**Os03g0804800, CCT-theta in Oryza sativa**

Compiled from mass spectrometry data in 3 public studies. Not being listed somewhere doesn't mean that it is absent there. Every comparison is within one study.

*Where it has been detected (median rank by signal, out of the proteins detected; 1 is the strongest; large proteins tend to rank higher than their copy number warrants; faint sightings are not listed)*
- cultured cells [#170 of 1900 (1 study)]
- seedling [#530 of 4200 (1 study)]
- seed [#840 of 6000 (1 study)]